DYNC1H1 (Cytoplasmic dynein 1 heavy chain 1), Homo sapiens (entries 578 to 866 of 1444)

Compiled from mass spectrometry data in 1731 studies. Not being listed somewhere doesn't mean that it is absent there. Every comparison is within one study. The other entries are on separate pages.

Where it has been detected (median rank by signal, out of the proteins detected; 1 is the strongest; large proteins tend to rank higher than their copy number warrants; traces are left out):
- pancreas: #280 of 3600 (6 studies, 64 to 520)
- endothelial colony forming cells: #440 of 8300 (1 study)
- MNT-1 cells: #360 of 5800 (2 studies, 140 to 580)
- frontal cortex: #280 of 3500 (6 studies, 16 to 650)
- thyroid: #210 of 1900 (3 studies, 190 to 840)
- breast tumor: #270 of 3200 (9 studies, middle half 89 to 510)
- LPS141 cells: #390 of 6600 (1 study)
- anterior lens capsule: #360 of 5500 (1 study)
- gastric tumor tissue: #190 of 1500 (1 study)
- Panc-1 cells: #370 of 5600 (8 studies, middle half 99 to 590)
- prostate cancer cells: #410 of 7100 (3 studies, 340 to 830)
- prostate cancer organoids: #420 of 7100 (1 study)
- C1R cells: #240 of 2200 (1 study)
- HFF-1 cells: #340 of 4700 (4 studies, 35 to 640)
- colorectal cancer organoids: #340 of 4600 (4 studies, 8 to 440)
- HEK293 Flp-In cells: #460 of 8400 (1 study)
- neural progenitor cells: #380 of 5700 (5 studies, 35 to 750)
- limbal epithelial stem cells: #320 of 4100 (1 study)
- RPMI-8226 cells: #350 of 4900 (3 studies, 28 to 740)
- temporal artery: #330 of 4200 (1 study)
- esophagus: #270 of 2800 (6 studies, 19 to 830)
- SNU-387 cells: #410 of 6300 (2 studies, 190 to 630)
- SK-HEP-1 cells: #310 of 3600 (1 study)
- LS174T cells: #360 of 4700 (2 studies, 170 to 540)
- neuroepithelial stem cells: #290 of 3200 (1 study)
- small intestine epithelium: #150 of 890 (1 study)
- occipital cortex: #320 of 3800 (1 study)
- HEK293 cells: #380 of 5400 (53 studies, middle half 110 to 600)
- kidney: #280 of 3000 (9 studies, middle half 160 to 560)
- umbilical vein endothelial cells: #340 of 4100 (6 studies, 65 to 500)
- dentate gyrus: #370 of 4900 (1 study)
- temporal lobe: #320 of 3800 (1 study)
- MCF10A cells: #310 of 3400 (11 studies, middle half 120 to 500)
- transplanted colon organoids: #360 of 4700 (1 study)
- thymus: #290 of 3100 (1 study)
- T-ALL cells: #370 of 4800 (2 studies, 90 to 640)
- aortic smooth muscle cells: #380 of 5300 (1 study)
- articular chondrocytes: #450 of 7200 (1 study)
- Caki-1 cells: #250 of 2200 (3 studies, 140 to 310)
- endometrium: #340 of 4000 (1 study)
- granulosa cells: #340 of 4000 (4 studies, 56 to 640)
- A431/CCKBR cells: #320 of 3500 (1 study)
- blood platelets: #310 of 3200 (3 studies, 30 to 590)
- carotid atherosclerotic plaque: #300 of 3000 (2 studies, 24 to 570)
- lymphoma cell lines: #520 of 9100 (1 study)
- OVCAR-3 cells: #470 of 7300 (3 studies, 330 to 740)
- neurons: #420 of 5800 (1 study)
- ascending colon: #260 of 2300 (1 study)
- KM12SM cells: #460 of 6700 (1 study)
- pancreatic stellate cells: #300 of 2800 (2 studies, 32 to 560)
- CD4+ T cells: #410 of 5200 (4 studies, 200 to 2600)
- keratinocytes: #360 of 4100 (6 studies, 16 to 620)
- Merkel cell carcinoma xenograft tumor (Homo sapiens with Mus musculus): #590 of 11000 (1 study)
- HAP1 cells: #480 of 7000 (12 studies, middle half 29 to 610)
- synovial fibroblasts: #370 of 4100 (2 studies, 29 to 700)
- Flp-In 293 cells: #500 of 7700 (1 study)
- type 2 skeletal muscle fibers: #250 of 1900 (1 study)
- AGS cells: #420 of 5300 (3 studies, 370 to 450)
- mature monocyte-derived dendritic cells (Homo sapiens with human herpesvirus 2): #360 of 3800 (1 study)
- sperm: #370 of 4000 (7 studies, 6 to 1600)
- QBI-293 cells: #490 of 7000 (1 study)
- lung: #330 of 3100 (11 studies, middle half 84 to 400)
- thoracic aorta: #490 of 6800 (1 study)
- medulla oblongata: #320 of 2900 (1 study)
- colon organoids: #350 of 3300 (3 studies, 12 to 460)
- MSTO-211H spheroids: #110 of 360 (1 study)
- right ventricle myocardium: #310 of 2600 (1 study)
- RCC4 cells: #480 of 6300 (1 study)
- SK-BR-3 cells: #450 of 5600 (3 studies, 6 to 1100)
- NCI-H23 cells: #450 of 5400 (2 studies, 410 to 490)
- sural nerve: #190 of 920 (1 study)
- brain parenchyma: #150 of 570 (1 study)
- SK-MEL-2 cells: #500 of 6600 (1 study)
- colorectal adenoma: #450 of 5200 (2 studies, 370 to 520)
- left ventricle: #440 of 5000 (5 studies, 130 to 680)
- exocrine pancreas: #470 of 5800 (2 studies, 430 to 520)
- ileal surface epithelium: #200 of 1100 (1 study)
- mature monocyte-derived dendritic cells (Homo sapiens with human herpesvirus 1): #380 of 3800 (1 study)
- KM12C cells: #510 of 6800 (1 study)
- epidermal keratinocytes: #340 of 2900 (3 studies, 260 to 480)
- HBLAK cells: #310 of 2400 (1 study)
- double-positive cells: #480 of 5800 (1 study)
- AC16 cells: #500 of 6500 (2 studies, 330 to 680)
- parietal cortex: #380 of 3700 (1 study)
- right atrial appendage: #400 of 3900 (1 study)
- circulating osteoprogenitor cells: #340 of 2900 (1 study)
- chronic lymphocytic leukemia cells: #400 of 4000 (2 studies, 42 to 760)
- OVCAR-8 cells: #500 of 6000 (3 studies, 16 to 510)
- dermis: #320 of 2500 (2 studies, 240 to 410)
- adrenal gland: #510 of 6300 (3 studies, 350 to 610)
- ES-2 cells: #450 of 4800 (1 study)
- tumor-associated macrophages: #440 of 4700 (2 studies, 91 to 790)
- intestinal organoid monolayers (Homo sapiens with microbial community): #520 of 6300 (1 study)
- QH cells: #390 of 3500 (1 study)
- mural thrombus: #280 of 1700 (1 study)
- menstrual blood-derived mesenchymal stem cells: #240 of 1300 (1 study)
- bone marrow mesenchymal progenitor cells: #390 of 3500 (1 study)
- subcutaneous adipose tissue: #370 of 3100 (4 studies, 120 to 840)
- DU145 cells: #530 of 6200 (2 studies, 450 to 610)
- frontal lobe: #370 of 3000 (1 study)
- NIH:OVCAR-3 cells: #470 of 4900 (1 study)
- EGI-1 cells: #520 of 5800 (1 study)
- A549-ACE2 cells (Homo sapiens with Severe acute respiratory syndrome-related coronavirus): #510 of 5700 (1 study)
- occipital artery: #440 of 4200 (1 study)
- brain organoids (Homo sapiens with Oropouche virus): #490 of 5200 (1 study)
- cultured breast cell line: #570 of 6900 (1 study)
- HepG2 cells: #530 of 5800 (21 studies, middle half 76 to 720)
- lens: #210 of 880 (2 studies, 180 to 230)
- germinal vesicle oocytes: #540 of 6000 (1 study)
- amygdala: #290 of 1700 (1 study)
- AML blasts: #530 of 5800 (2 studies, 160 to 900)
- LGG275 astrocytoma cells: #510 of 5300 (1 study)
- IMR-90 cells: #600 of 7500 (1 study)
- skull bone marrow: #460 of 4300 (1 study)
- muscle-tendon tissue: #390 of 3000 (1 study)
- IGROV1 cells: #510 of 5200 (1 study)
- 22Rv1 cells: #500 of 5100 (9 studies, middle half 77 to 600)
- monocyte-derived macrophages: #450 of 3900 (10 studies, middle half 130 to 550)
- interventricular septum: #530 of 5400 (1 study)
- monocyte-derived mature dendritic cells (Homo sapiens with Human alphaherpesvirus 2): #450 of 3900 (1 study)
- liver metastasis: #610 of 7000 (1 study)
- H441 cells: #630 of 7600 (3 studies, 580 to 1200)
- vestibular schwannoma: #170 of 530 (1 study)
- trophectoderm-like cells: #680 of 8600 (1 study)
- skeletal muscle fibers: #350 of 2300 (6 studies, 220 to 740)
- A2780 cells: #620 of 7300 (3 studies, 380 to 630)
- iPSC-derived neural stem cells (Homo sapiens with Dengue virus): #280 of 1500 (1 study)
- 2-cell embryo: #570 of 6100 (1 study)
- skeletal muscle organoids: #220 of 920 (1 study)
- HEK293T cells (Homo sapiens with Human immunodeficiency virus 2): #210 of 820 (1 study)
- MCF7-TR cells: #260 of 1300 (1 study)
- type 1 skeletal muscle fibers: #320 of 1900 (1 study)
- trigeminal ganglion: #360 of 2300 (1 study)
- pelvis bone marrow: #560 of 5500 (1 study)
- BeWo b30 cells: #480 of 4000 (1 study)
- OMM2.5 cells: #440 of 3400 (1 study)
- skin organoid epidermis: #640 of 7100 (1 study)
- testicular peritubular cells: #390 of 2600 (2 studies, 250 to 520)
- SU-DIPGXIII cells: #390 of 2600 (1 study)
- thyroid gland: #480 of 4000 (3 studies, 81 to 530)
- prostate: #390 of 2500 (3 studies, 200 to 470)
- cholangiocytes: #660 of 7500 (1 study)
- ocular surface: #310 of 1600 (1 study)
- Jurkat cells: #600 of 5900 (18 studies, middle half 140 to 710)
- K562 cells: #600 of 5900 (24 studies, middle half 85 to 890)
- AMO-1 cells: #490 of 3900 (2 studies, 180 to 790)
- lung microvascular endothelial cells: #530 of 4600 (1 study)
- intermediate monocytes: #500 of 4100 (1 study)
- CD8+ CAR-T cells: #630 of 6400 (1 study)
- gastric tumor stroma: #310 of 1500 (1 study)
- HMy2.C1R cells: #700 of 7700 (1 study)
- esophageal epithelium: #400 of 2500 (1 study)
- iPSC-derived microglia: #550 of 4800 (4 studies, 14 to 810)
- monocyte-derived mature dendritic cells (Homo sapiens with Human alphaherpesvirus 1): #500 of 3900 (1 study)
- H1975 cells: #440 of 3000 (1 study)
- olfactory mucosa: #470 of 3300 (1 study)
- iPSC-derived macrophages: #540 of 4500 (4 studies, 110 to 680)
- cardiac fibroblasts: #460 of 3200 (2 studies, 55 to 860)
- skin tumor: #650 of 6500 (1 study)
- intervertebral disc (Homo sapiens with Mycobacterium tuberculosis): #300 of 1400 (1 study)
- lung alveoli: #340 of 1700 (1 study)
- hCMEC/D3 cells: #610 of 5500 (2 studies, 440 to 770)
- vertebra bone marrow: #610 of 5400 (1 study)
- BEAS-2B cells: #410 of 2500 (3 studies, 370 to 1000)
- KURAMOCHI cells: #590 of 5100 (1 study)
- bile duct: #560 of 4600 (1 study)
- peripheral nerve: #180 of 450 (1 study)
- HT-29 cells: #700 of 7100 (6 studies, 30 to 1100)
- cardiac microtissue: #480 of 3300 (1 study)
- blood neutrophils: #490 of 3500 (10 studies, middle half 160 to 660)
- iPSC-derived cardiomyocyte differentiation culture: #550 of 4400 (1 study)
- pheochromocytoma cells: #510 of 3600 (1 study)
- hepatocytes: #500 of 3500 (7 studies, 370 to 1700)
- left ventricle myocardium: #440 of 2700 (2 studies, 220 to 660)
- carotid artery: #400 of 2200 (1 study)
- oral squamous cell carcinoma: #580 of 4600 (1 study)
- monocyte-derived mature dendritic cells: #540 of 3900 (1 study)
- teratoma: #510 of 3400 (1 study)
- iPSC-derived neural stem cells (Homo sapiens with Zika virus): #340 of 1500 (1 study)
- lung airway cells: #340 of 1500 (1 study)
- BPH1 cells: #350 of 1600 (1 study)
- gastric tumor tissue immune cells: #360 of 1600 (1 study)
- iPSC-derived neural stem cells: #350 of 1500 (1 study)
- umbilical cord blood: #420 of 2200 (1 study)
- OSU-CLL cells: #260 of 840 (1 study)
- bone marrow plasma cells: #640 of 4900 (2 studies, 17 to 1300)
- mammary xenograft tumor (Homo sapiens with Mus musculus): #820 of 8100 (1 study)
- pelvis: #680 of 5400 (1 study)
- HMC3 cells: #830 of 8100 (2 studies, 240 to 1400)
- intrahepatic cholangiocarcinoma cell lines: #480 of 2700 (1 study)
- NT2 cells: #720 of 6100 (2 studies, 680 to 770)
- stem cell-derived islets: #630 of 4700 (1 study)
- JHOC-5 cells: #770 of 6900 (2 studies, 730 to 810)
- induced hepatocytes: #720 of 5900 (1 study)
- mature monocyte-derived dendritic cells: #580 of 3800 (1 study)
- MV4-11 cells: #760 of 6300 (6 studies, 100 to 1300)
- gingival crevicular fluid (Homo sapiens with microbial community): #470 of 2500 (1 study)
- lung adenocarcinoma cells: #720 of 5600 (3 studies, 98 to 920)
- iPSC-derived skeletal muscle cells: #330 of 1200 (1 study)
- MOLM-13 cells: #670 of 4800 (4 studies, 140 to 1200)
- epidermis of skin equivalent: #580 of 3700 (1 study)
- MDA-MB-415 cells: #620 of 4000 (1 study)
- inner limiting membrane: #250 of 670 (1 study)
- diffuse intrinsic pontine glioma cells: #500 of 2600 (1 study)
- MUTZ-3 cells: #630 of 4200 (1 study)
- HepaRG cells: #460 of 2200 (3 studies, 160 to 730)
- MEG-01 cells: #830 of 7300 (2 studies, 670 to 1000)
- endometrial organoids: #320 of 1100 (1 study)
- cytotrophoblast progenitor cells: #530 of 2900 (1 study)
- lymph node perfusate: #380 of 1500 (1 study)
- SNU-475 cells: #320 of 1000 (1 study)
- H460 cells: #680 of 4800 (2 studies, 680 to 690)
- C3A cells: #580 of 3400 (1 study)
- maternal-fetal contact region: #350 of 1200 (1 study)
- skull: #650 of 4200 (2 studies, 580 to 710)
- heart: #530 of 2800 (5 studies, 96 to 1100)
- T cells: #610 of 3700 (7 studies, 87 to 1300)
- vertebra: #760 of 5700 (1 study)
- pluripotent stem cells: #760 of 5600 (1 study)
- OCI cells: #540 of 2900 (1 study)
- PANC-1 and stellate cell co-culture: #480 of 2200 (1 study)
- HGEK-16 gingival keratinocytes (Homo sapiens with Aggregatibacter actinomycetemcomitans): #590 of 3300 (1 study)
- mature scar: #380 of 1400 (1 study)
- skin dermal-epidermal junction: #310 of 920 (1 study)
- lung fibroblasts on scaffold: #200 of 390 (1 study)
- platelets: #590 of 3300 (6 studies, 430 to 1900)
- MM.1S cells: #780 of 5600 (8 studies, middle half 130 to 1000)
- tonsil: #620 of 3600 (2 studies, 600 to 640)
- Huh7 xenograft tumor (Homo sapiens with Mus musculus): #690 of 4400 (1 study)
- AML cells: #800 of 5800 (4 studies, 14 to 1300)
- imBMEP-A cells: #620 of 3500 (1 study)
- OV231 cells: #890 of 7200 (1 study)
- MDA-MB-435 cells: #480 of 2000 (1 study)
- olfactory neuroepithelial cells: #580 of 2900 (1 study)
- brain capillary: #210 of 390 (1 study)
- femoral artery: #650 of 3600 (1 study)
- HCC1937 cells: #690 of 4100 (1 study)
- HGEK-16 gingival keratinocytes (Homo sapiens with Aggregatibacter aphrophilus with Aggregatibacter actinomycetemcomitans): #620 of 3300 (1 study)
- liver: #740 of 4700 (21 studies, middle half 340 to 1000)
- kidney organoids: #680 of 3800 (2 studies, 590 to 770)
- gingiva: #410 of 1400 (1 study)
- cerebral arteries: #230 of 430 (1 study)
- ovary: #670 of 3600 (2 studies, 590 to 740)
- CaOV3 cells: #790 of 5000 (1 study)
- peritoneum: #200 of 320 (1 study)
- differentiated SH-SY5Y cells: #410 of 1300 (1 study)
- OVSAHO cells: #800 of 5000 (1 study)
- HGEK-16 gingival keratinocytes (Homo sapiens with Aggregatibacter aphrophilus): #660 of 3300 (1 study)
- VL-17A cells: #890 of 6100 (1 study)
- tumor interstitial fluid: #420 of 1400 (2 studies, 110 to 740)
- sputum: #540 of 2200 (2 studies, 520 to 570)
- choroid plexus organoids: #920 of 6300 (1 study)
- CD4+ CAR-T cells: #830 of 5100 (1 study)
- H1944 cells: #610 of 2700 (1 study)
- microglia: #1000 of 7200 (1 study)
- stratum corneum: #700 of 3500 (1 study)
- HGEK-16 gingival keratinocytes: #670 of 3100 (1 study)
- epiretinal membrane: #410 of 1200 (1 study)
- myocardium: #640 of 2800 (1 study)
- CD8+ T cell clones: #640 of 2800 (1 study)
- amnion: #560 of 2100 (1 study)
- jejunal enteroids: #1000 of 6700 (1 study)
- 3D intestinal model (Homo sapiens with Entamoeba histolytica): #430 of 1200 (1 study)
- CuFi-5 cells: #750 of 3700 (1 study)
- EBC-1 cells: #870 of 5000 (2 studies, 730 to 1000)
- HEK293T cells (Homo sapiens with Human immunodeficiency virus 1): #350 of 800 (1 study)
- PEO1 cells: #980 of 6300 (1 study)
- A431 cells: #970 of 6200 (4 studies, 680 to 1500)
- B-ALL cells: #530 of 1800 (1 study)
- soleus muscle: #850 of 4700 (2 studies, 520 to 1200)
- aortic valve: #780 of 3800 (1 study)
- naive B cells: #730 of 3300 (2 studies, 260 to 1200)
- blastocyst: #960 of 5800 (1 study)
- iPSC-derived midbrain dopaminergic neurons: #1000 of 6800 (2 studies, 210 to 1900)
- hematopoietic stem cells: #760 of 3500 (1 study)
- adipose-derived stem cells: #720 of 3100 (1 study)
- CD8+ T cells: #630 of 2400 (4 studies, 200 to 1100)
- A375R cells: #990 of 5600 (1 study)
- jejunal mucosa: #1100 of 6400 (1 study)
- HD-MB03 cells: #880 of 4300 (2 studies, 820 to 930)
- hepatocyte spheroids: #760 of 3200 (3 studies, 320 to 980)
- appendix: #600 of 2000 (1 study)
- embryo: #460 of 1200 (1 study)
- bone marrow reticulocytes: #560 of 1700 (1 study)
- mobilized peripheral blood CD34+ cells: #1200 of 8300 (1 study)
- anus: #680 of 2600 (1 study)
- nasal secretions: #510 of 1400 (1 study)
- LN-18 cells: #650 of 2300 (1 study)
- leukemic stem/progenitor cells: #1200 of 7800 (1 study)